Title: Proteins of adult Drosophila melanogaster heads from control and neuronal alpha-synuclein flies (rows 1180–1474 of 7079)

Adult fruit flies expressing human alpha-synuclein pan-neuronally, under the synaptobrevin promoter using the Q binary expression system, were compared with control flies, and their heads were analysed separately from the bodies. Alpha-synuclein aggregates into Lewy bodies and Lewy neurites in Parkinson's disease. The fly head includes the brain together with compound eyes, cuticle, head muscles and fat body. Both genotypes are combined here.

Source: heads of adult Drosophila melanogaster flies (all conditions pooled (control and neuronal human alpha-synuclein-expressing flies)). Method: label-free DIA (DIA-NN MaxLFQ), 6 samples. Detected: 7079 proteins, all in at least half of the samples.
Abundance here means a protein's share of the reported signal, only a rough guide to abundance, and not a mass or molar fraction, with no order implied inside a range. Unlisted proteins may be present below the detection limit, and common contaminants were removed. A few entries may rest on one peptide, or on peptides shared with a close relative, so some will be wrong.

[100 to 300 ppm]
- 13506 FI23916p1 [Q9W259]
- 15010468 Haloacid dehalogenase-like hydrolase domain-containing protein 2 [Q9VLM9]
- Acat2 Uncharacterized protein [Q9W0H6]
- Acbp2 Acyl-CoA-binding protein homolog [P42281]
- Acp65Aa Adult cuticle protein 65Aa [P91941]
- Acsf2 Medium-chain acyl-CoA ligase ACSF2, mitochondrial [Q9VMR6]
- Adgf-D Adenosine deaminase [Q9VFS1]
- Adss Adenylosuccinate synthetase [Q9Y0Y2]
- AlaRS Alanine--tRNA ligase, cytoplasmic [Q9VLM8]
- anon-EST:Posey66 Uncharacterized protein, isoform B [Q9VY24]
- anon-WO0118547.398 LD45254p [Q9V9U3]
- AOX4 Aldehyde oxidase 4 [Q9VF50]
- ArgRS Probable arginine--tRNA ligase, cytoplasmic [Q9VXN4]
- Arl1 ADP-ribosylation factor-like protein 1 [P25160]
- Arp2 Actin-related protein 2 [P45888]
- aspr Asperous, isoform A [Q9W5X1]
- bai Transmembrane emp24 domain-containing protein bai [Q8SXY6]
- BcDNA:RH04491 RH04491p [Q8MMD0]
- BcDNA:RH51268 RE58036p [Q9VW17]
- beta-PheRS Phenylalanine--tRNA ligase beta subunit [Q9VCA5]
- bs13c01.y1 Mitochondrial 18 kDa protein [Q9VX02]
- bur Glutamine amidotransferase [Q9VIE7]
- CaBP1 Protein disulfide-isomerase A6 homolog [Q9V438]
- Cadps Calcium-dependent secretion activator [Q9NHE5]
- Caf1-55 Chromatin assembly factor 1 p55 subunit [Q24572]
- CAH2 Carbonic anhydrase 2, isoform A [Q9VTU8]
- CC4 LD36501p [Q9VX35]
- CCT1 T-complex protein 1 subunit alpha [P12613]
- CCT4 T-complex protein 1 subunit delta [Q9VK69]
- CCT5 CCT-epsilon [Q7KKI0]
- CCT7 T-complex protein 1 subunit eta [Q9VHL2]
- Cdc37 Hsp90 co-chaperone Cdc37 [Q24276]
- Cftr CF transmembrane conductance regulator, isoform A [Q9VC63]
- CG1090 Probable sodium/potassium/calcium exchanger CG1090 [Q9VN12]
- cg1316 RE70333p [Q9VZE4]
- CG13335 GEO02102p1 [Q8IH23]
- CG13364 Translation machinery-associated protein 7 homolog [Q9XZS3]
- CG13498 Uncharacterized protein, isoform G [A8DYL2]
- CG16760 Inosine phosphorylase [M9PE19]
- CG3760 Protein CDV3 homolog [Q8MMC4]
- CG3950 Uncharacterized protein, isoform T [M9PDW8]
- CG5065 Putative fatty acyl-CoA reductase CG5065 [A1ZAI5]
- CG5412 Esterase CG5412 [Q9VDL1]
- CG8230 Dymeclin [Q7KNA0]
- CG8399 Putative ferric-chelate reductase 1 homolog [Q8MSU3]
- CG8728-RA Alpha-MPP [Q7K3W2]
- cher Filamin-A [Q9VEN1]
- Ciz1 Ciz1 zinc finger protein, isoform A [Q9VT61]
- CkIIalpha Casein kinase II subunit alpha [P08181]
- Coa7 Cytochrome c oxidase assembly factor 7 homolog [Q9W5N0]
- cpo Protein couch potato [Q01617]
- Cpr49Ab Cuticular protein 49Ab [A1Z8Y3]
- Cpr51A Cuticular protein 51A [Q7JZW0]
- CPT2 Carnitine palmitoyltransferase 2 [Q9VZW7]
- Crk Adapter molecule Crk [Q9XYM0]
- CT42567 Putative inorganic phosphate cotransporter [Q5BIE4]
- CT6764 Myosin-7a binding protein, isoform M [A0A0B4K7U0]
- CtBP C-terminal-binding protein [O46036]
- Cyp12e1 Probable cytochrome P450 12e1, mitochondrial [Q9VGZ0]
- Cyp4d21 Probable cytochrome P450 4d21 [Q9VLZ7]
- Cyt-b5 Cytochrome b5 [Q9V4N3]
- Daao1 RE49860p [Q7JZB1]
- Dek Dek, isoform B [Q8T0D3]
- deltaCOP Coatomer subunit delta [Q9W555]
- Dlic Dynein light intermediate chain [Q9VZ20]
- Dmel\CG10126 GH08978p [Q86PF4]
- Dmel\CG10132 GH25853p [Q9VIU8]
- Dmel\CG10560 GH11066p [Q9VBS3]
- Dmel\CG11550 CRAL-TRIO domain-containing protein [Q9V9V4]
- Dmel\CG11771 LD37516p [Q9VC06]
- Dmel\CG11811 Guanylate kinase [Q9VTB3]
- Dmel\CG11891 AT27361p [A0A1Z1CH25]
- Dmel\CG13743 Putative sodium-coupled neutral amino acid transporter 11 [Q8MRD1]
- Dmel\CG13833 Short-chain dehydrogenase/reductase 3 [Q9VCS2]
- Dmel\CG13907 GH22266p [Q9W0L6]
- Dmel\CG13928 GH11843p [Q9W0C3]
- Dmel\CG14275 Protein quiver [Q9VLP1]
- Dmel\CG15717 CG15717-PA [Q9VYG8]
- Dmel\CG15739 RE04130p [Q9VYT0]
- Dmel\CG17121 RH48101p [Q9VCR9]
- Dmel\CG1943 Microtubule-associated protein Jupiter [Q9VI56]
- Dmel\CG30158 FI21445p1 [A1Z6R7]
- Dmel\CG31676 Protein quiver [Q9VII5]
- Dmel\CG31937 IP05441p [Q9VQ39]
- Dmel\CG32017 FI18814p1 [Q8IM93]
- Dmel\CG3270 FAD-dependent oxidoreductase domain-containing protein 1 [A1Z6N5]
- Dmel\CG3420 RE40412p [Q8SYQ8]
- Dmel\CG4335 Epsilon-trimethyllysine 2-oxoglutarate dioxygenase [Q9VDM7]
- Dmel\CG4467 Uncharacterized protein, isoform B [Q0KI25]
- Dmel\CG5068 Protein phosphatase methylesterase 1 [Q95R98]
- Dmel\CG5126 LD42035p [Q9VPY7]
- Dmel\CG5254 EG:BACR19J1.2 protein [Q9V3T2]
- Dmel\CG5377 FI07666p [Q9VD00]
- Dmel\CG5510 RE50040p [Q9VCC2]
- Dmel\CG5567 FI11325p [Q9VVL5]
- Dmel\CG6067 Peptidase S1 domain-containing protein [Q9W452]
- Dmel\CG6218 GlcNAc kinase [Q9VF86]
- Dmel\CG6583 Protein quiver [Q9VKA1]
- Dmel\CG6607 Coiled-coil domain-containing protein 128 [Q9VC66]
- Dmel\CG6878 Protein MGR2 homolog [Q9VUM2]
- Dmel\CG7135 CHK domain-containing protein [Q9VWY5]
- Dmel\CG7632 SD17025p [Q9VP50]
- Dmel\CG7646 Uncharacterized protein, isoform A [Q9VW66]
- Dmel\CG8613 RE10908p [Q5BIA9]
- Dmel\CG8665 10-formyltetrahydrofolate dehydrogenase [Q9VIC9]
- Dmel\CG8839 LD05247p [Q7K2E1]
- Dmel\CG9498 FI04444p [Q9VMF0]
- dMEMO Protein MEMO1 [Q9VG04]
- DmRH5 RNA helicase [Q8MZI3]
- DmTOM1 GH05942p [Q9VSZ1]
- DnaJ-1 DnaJ protein homolog 1 [Q24133]
- DNaseII Deoxyribonuclease II [Q9VED8]
- Drat Death resistor Adh domain containing target, isoform C [Q961L4]
- dysc Dyschronic, isoform G [M9PF56]
- EG:22E5.5 SD06560p [Q960D4]
- eIF1A Eukaryotic translation initiation factor 4C [Q9VEA1]
- eIF3d1 Eukaryotic translation initiation factor 3 subunit D-1 [Q9VCK0]
- eIF3e Eukaryotic translation initiation factor 3 subunit E [O77410]
- eIF3i Eukaryotic translation initiation factor 3 subunit I [O02195]
- eIF3l Eukaryotic translation initiation factor 3 subunit L [Q9VTU4]
- eIF3m Eukaryotic translation initiation factor 3 subunit M [Q7JVI3]
- eIF4G1 Eukaryotic translation initiation factor 4G1, isoform B [A8DZ29]
- EMC7 ER membrane protein complex subunit 7 [A1ZA83]
- EndoGI Endonuclease G inhibitor, isoform A [Q9V3V9]
- EP(3)3622 LD45603p [Q9VU13]
- fipi Factor of interpulse interval [Q9VR25]
- Fit1 Unc-112-related protein [Q9VZI3]
- Fkbp59 FK506-binding protein 59 [Q9VL78]
- frj Membrane-bound acylglycerophosphatidylinositol O-acyltransferase frj [Q9VMD5]
- GCS2alpha Glucosidase II subunit alpha [Q7KMM4]
- Gk1 Glycerol kinase [Q9W0U0]
- GluProRS Bifunctional glutamate/proline--tRNA ligase [P28668]
- GlyRS Glycine--tRNA ligase [Q9VUK8]
- GRP170 EG:25E8.1 protein [O46067]
- GstE13 Glutathione S transferase E13, isoform A [Q7JVI6]
- GstZ2 Probable maleylacetoacetate isomerase 2 [Q9VHD2]
- Gyg Glycogenin, isoform E [A0A0B4LFW5]
- HDAC6 Histone deacetylase 6, isoform G [M9PJN5]
- HmgZ High mobility group protein Z [Q06943]
- Ho Heme oxygenase [Q9VGJ9]
- Irk2 Inwardly rectifying potassium channel 2, isoform D [A0A0B4LHI9]
- jar Myosin heavy chain 95F [Q01989]
- Jasper JIL-1 anchoring and stabilizing protein, isoform A [Q9VAA9]
- Jhedup Carboxylic ester hydrolase [A1ZA97]
- KFase Kynurenine formamidase [Q9VMC9]
- Klc Kinesin light chain [P46824]
- l(1)G0289 LD40707p [Q9W2V9]
- l(2)efl Protein lethal(2)essential for life [P82147]
- LanB1 Laminin subunit beta-1 [P11046]
- Lasp LIM and SH3 domain protein Lasp [Q8I7C3]
- Liprin-alpha Liprin-alpha, isoform E [M9PCD4]
- LysRS Lysine--tRNA ligase [Q9W327]
- Map205 205 kDa microtubule-associated protein [P23226]
- MCTS1 Malignant T-cell-amplified sequence 1 homolog [Q9W445]
- mfas FI19380p1 [Q86B94]
- Mtp Microsomal triacylglycerol transfer protein [Q9VIH3]
- Naprt Nicotinate phosphoribosyltransferase [Q9VQX4]
- Naxd ATP-dependent (S)-NAD(P)H-hydrate dehydratase [Q9VVW8]
- ND-15 Complex I-15 kDa [Q7K1C0]
- ND-B18 NADH dehydrogenase [ubiquinone] 1 beta subcomplex subunit 7 [Q9VXZ0]
- Ndae1 Anion exchange protein [Q8IPI3]
- nec GH10112p [Q7JWX3]
- Nepl11 GH23891p [Q9VN01]
- Nepl15 FI07649p [Q9VCU1]
- nompA No mechanoreceptor potential A, isoform A [A1Z8J4]
- nonA Protein no-on-transient A [Q04047]
- Npc2g Niemann-Pick type C-2g, isoform A [Q9VA42]
- Nph GEO09167p1 [Q9VAC4]
- Nrx-1 Neurexin 1, isoform F [A0A0B4KGL0]
- nSyb Neuronal synaptobrevin [Q9W0C1]
- NTPase NTPase, isoform F [M9PBV2]
- Obsc Protein Obscurin [A8DYP0]
- p24-1 P24-related-1, isoform A [Q9VYT6]
- p47 NSFL1 cofactor p47 [Q7K3Z3]
- Papss 3'-phosphoadenosine-5'-phosphosulfate synthase [Q8IQV1]
- Patj Patj homolog [Q9NB04]
- Pgls Probable 6-phosphogluconolactonase [Q9VZ64]
- Pmi Transmembrane protein 11 homolog, mitochondrial [Q8IQ56]
- Pp1-87B Serine/threonine-protein phosphatase alpha-2 isoform [P12982]
- Prosalpha5 Proteasome subunit alpha type-5 [Q95083]
- Pvr PDGF-and VEGF-receptor related, isoform J [E1JHB7]
- Rab10 LD39986p [O15971]
- Ras64B Ras-like protein 2 [P04388]
- Rbcn-3A Rabconnectin-3A [Q9W425]
- Rbcn-3B Rabconnectin-3B, isoform A [Q9W543]
- Rbf Retinoblastoma family protein [Q24472]
- Rbp RIM-binding protein, isoform F [A0A0B4JDC9]
- Ref1 LD24793p [Q9V3E7]
- Rh4 Opsin Rh4 [P08255]
- rl Mitogen-activated protein kinase ERK-A [P40417]
- Rpn10 26S proteasome non-ATPase regulatory subunit 4 [P55035]
- Rpn13 Proteasomal ubiquitin receptor ADRM1 homolog [Q7K2G1]
- Rpt5 26S proteasome regulatory complex subunit p50 [Q9V3V6]
- rumpel FI02094p [Q9W3R0]
- rush Pleckstrin homology domain-containing family F member 1 homolog [O76902]
- RyR Ryanodine receptor [Q24498]
- Sac1 Phosphatidylinositol-3-phosphatase SAC1 [Q9W0I6]
- santa-maria Scavenger receptor acting in neural tissue and majority of rhodopsin is absent, isoform A [Q9VM10]
- Scox AT19154p [Q9VMX4]
- SelR Methionine-R-sulfoxide reductase B1 [Q8INK9]
- Septin2 Septin-2 [P54359]
- shrb Charged multivesicular body protein 4 [Q8T0Q4]
- SmD2 Probable small nuclear ribonucleoprotein Sm D2 [Q9VI10]
- Sms Spermine synthase, isoform D [X2JGL7]
- sn Protein singed [Q24524]
- Snap24 Synaptosomal-associated protein [Q9VH76]
- SNF4Agamma LD22662p [Q9VDD2]
- sni LD36273p [Q9W3H4]
- Sord2 Sorbitol dehydrogenase [O96299]
- Spase22-23 Signal peptidase complex subunit 3 [Q9VCA9]
- Spase25 Signal peptidase complex subunit 2 [Q9VYY2]
- Ssb-c31a RNA polymerase II transcriptional coactivator [Q9VLR5]
- Ssrp FACT complex subunit Ssrp1 [Q05344]
- Stacl Stac-like, isoform J [A0A0B4KEV7]
- ste24a CAAX prenyl protease [Q7K172]
- su(r) Dihydropyrimidine dehydrogenase [Q9W374]
- svr Carboxypeptidase D [P42787]
- sw Cytoplasmic dynein 1 intermediate chain [Q24246]
- swm Zinc finger protein swm [Q9VIV2]
- sxe2 GH15759p [Q9VEY9]
- Syt14 Synaptotagmin 14, isoform D [A0A0B4KF61]
- TotA Protein Turandot A [Q8IN44]
- Tsp42Ej GH01773p [Q7K3Z2]
- Tsp66E Tetraspanin [Q9V3E5]
- Uggt UDP-glucose:glycoprotein glucosyltransferase [Q09332]
- Ugt302C1 GM04645p [Q9VGT3]
- Ugt36E1 UDP-glucuronosyltransferase [Q9VJ45]
- Usp14 Ubiquitin carboxyl-terminal hydrolase [Q9VKZ8]
- VGAT Vesicular GABA transporter [A1Z9M6]
- VhaM9.7-a V-type proton ATPase subunit [Q9VZE9]
- vkg Viking, isoform A [Q9VMV5]
- Vps13 Intermembrane lipid transfer protein Vps13 [A1Z713]
- Vps35 Vacuolar protein sorting-associated protein 35 [Q9W277]
- Wdfy2 LD41958p [Q9VKW1]
- yellow-b Protein yellow [Q9VJI5]
- zda Peptidylprolyl isomerase [Q7K3D4]

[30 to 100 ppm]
- 38C.55 Lysosomal Pro-X carboxypeptidase [Q9VIM0]
- ABCB7 ATP binding cassette subfamily B member 7, isoform A [Q9W0C5]
- alpha-Est10 Carboxylic ester hydrolase [A0A0B4K6L1]
- alt Aluminum tubes, isoform G [Q960Y8]
- amon Neuroendocrine convertase 2 [Q9VBC7]
- Aos1 Activator of SUMO 1 [Q7KSM5]
- Balat Beta-alanine transporter [Q961J5]
- BG:DS01759.2 Uncharacterized protein, isoform A [Q9V3Y7]
- CCG31673 Glyoxylate reductase/hydroxypyruvate reductase [Q9VII9]
- CG7639 SAM50-like protein CG7639 [Q9V784]
- CHOp24 CHOp24, isoform A [Q9W4K0]
- cni Protein cornichon [P49858]
- Dmel\CG10467 Aldose 1-epimerase [Q9VRU1]
- Dmel\CG12355 Uncharacterized protein, isoform B [A8JNT1]
- Dmel\CG12814 Uncharacterized protein, isoform E [A0A0B4KFK4]
- Dmel\CG13457 Uncharacterized protein, isoform B [Q8IQM0]
- Dmel\CG13850 GH07286p [Q9VD14]
- Dmel\CG17593 Coiled-coil domain-containing protein 47 [Q9VQR9]
- Dmel\CG2064 NADP-retinol dehydrogenase [A1Z729]
- Dmel\CG32225 Lysosome-associated membrane glycoprotein 2-like luminal domain-containing protein [Q8IQV4]
- Dmel\CG5758 FI05614p [Q0E8P5]
- Dmel\CG5787 LD23647p [Q9VK59]
- Dmel\CG6638 Butyryl-CoA dehydrogenase [Q9VSL9]
- Dmel\CG6834 FI23918p1 [Q9VGJ7]
- Dmel\CG7789 3'(2'),5'-bisphosphate nucleotidase 1 [Q9VAG9]
- eIF3g1 Eukaryotic translation initiation factor 3 subunit G-1 [Q9W4X7]
- EloC Elongin-C [Q7JWD6]
- Esyt2 Extended synaptotagmin-like protein 2, isoform C [A0A0B4K6F9]
- fne Found in neurons, isoform A [Q9VYI0]
- Gint3 GDI interacting protein 3, isoform B [Q7K0S5]
- GstE1 GH14654p [Q7KK90]
- GstT4 GH16740p [Q8MRM0]
- Hacl 2-hydroxyacyl-CoA lyase [Q7K3B7]
- HnRNP-K Heterogeneous nuclear ribonucleoprotein K, isoform C [A1ZBW0]
- Ipp Inositol polyphosphate 1-phosphatase [Q9VFP6]
- Irp-1A Citrate hydro-lyase [Q9VCV4]
- Lon Lon protease homolog, mitochondrial [Q7KUT2]
- mbf1 Multiprotein bridging factor 1, isoform E [M9PFR6]
- mys Integrin beta-PS [P11584]
- Obp69a General odorant-binding protein 69a [P54191]
- Pal2 Peptidyl-alpha-hydroxyglycine alpha-amidating lyase 2 [Q9W1L5]
- Ppcs Phosphopantothenoylcysteine synthetase, isoform C [E2QD26]
- pyd3 Beta-alanine synthase [Q9VI04]
- pzg LD15904p [Q9VP57]
- qkr58E-2 Quaking related 58E-2, isoform A [Q9W254]
- Rdl Gamma-aminobutyric acid receptor subunit beta [P25123]
- ry Xanthine dehydrogenase [P10351]
- sgll Pyridoxal 5'-phosphate synthase [Q9VHZ5]
- Snx3 Sorting nexin-3 [Q9VG51]
- speck Arylalkylamine N-acetyltransferase 1 [Q94521]
- sqh Myosin regulatory light chain sqh [P40423]
- Sqor Sulfide:quinone oxidoreductase, mitochondrial [Q9VZF6]
- Src42A Tyrosine-protein kinase Src42A [Q9V9J3]
- Srp68 Signal recognition particle subunit SRP68 [Q9VSS2]
- Tom40 Mitochondrial import receptor subunit TOM40 homolog 1 [Q9U4L6]
- ttm50 Mitochondrial import inner membrane translocase subunit TIM50-C [Q9W4V8]
- ubl Ubiquitin-like protein 5 [Q9V998]
- Ude Uracil-DNA degrading factor, isoform B [Q7KS11]
- Vps60 Charged multivesicular body protein 5 [Q9VVI9]